**Proteins co-purifying with HA-tagged Nxf2 from Drosophila melanogaster, compared with an untagged control**

HA-tagged Nxf2 was immunopurified with an anti-HA antibody from Drosophila material, and the captured proteins were compared with an anti-HA purification from untagged wild-type material. Nxf2 belongs to the NXF family of nuclear RNA export factors. In the piRNA pathway it partners with Panoramix, Nxt1 and Ctp to silence transposons transcriptionally rather than to export mRNA.

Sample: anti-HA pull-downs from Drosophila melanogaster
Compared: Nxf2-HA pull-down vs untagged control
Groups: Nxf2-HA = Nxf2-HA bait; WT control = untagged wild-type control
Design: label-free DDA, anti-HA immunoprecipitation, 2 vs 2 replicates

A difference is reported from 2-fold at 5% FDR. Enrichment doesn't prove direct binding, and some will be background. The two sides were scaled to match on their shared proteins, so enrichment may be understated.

Of 194 proteins tested, 19 were enriched.

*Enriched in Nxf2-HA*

| Gene | Protein | Fold change | Consistent replicates |
| --- | --- | --- | --- |
| nxf2 | Nuclear RNA export factor 2 | 240-fold | 2/2 |
| Nxt1 | NTF2-related export protein | 140-fold | 2/2 |
| Panx | Protein panoramix | 89-fold | 2/2 |
| ctp | Dynein light chain 1, cytoplasmic | 63-fold | 2/2 |
| smt3 | small ubiquitin-related modifier | 38-fold | 2/2 |
| RAF2 | LD37257p | 22-fold | 2/2 |
| CG6543 | CG6543, isoform A | 10-fold | 2/2 |
| Mgtor | Nucleoprotein TPR | 9.6-fold | 2/2 |
| CG9776 | Zinc finger matrin-type protein CG9776 | 8.6-fold | 2/2 |
| fru | Sex determination protein fruitless | 8.2-fold | 2/2 |
| Nop56 | Nucleolar protein 56 | 7-fold | 2/2 |
| Ulp1 | GH15225p | 6.3-fold | 2/2 |
| apt | Apontic | 5.5-fold | 2/2 |
| CG30183 | Uncharacterized protein, isoform A | 5.4-fold | 2/2 |
| Nup358 | E3 SUMO-protein ligase RanBP2 | 5.1-fold | 2/2 |
| RpS14b | Small ribosomal subunit protein uS11B | 3.8-fold | 2/2 |
| CG5704 | CG5704, isoform A | 3.3-fold | 2/2 |
| RpL34b | Large ribosomal subunit protein eL34 | 3.2-fold | 2/2 |
| RpL9 | Large ribosomal subunit protein uL6 | 3-fold | 2/2 |

Nxt1, Panx and Ctp are the top partners, which recovers the Panx–Nxf2 silencing complex. SUMO-related factors are also enriched: smt3, the SUMO protease Ulp1 and the SUMO E3 ligase Nup358/RanBP2. Histones as a group are higher in these pull-downs, consistent with chromatin association, though nonspecific nucleic-acid bridging cannot be ruled out.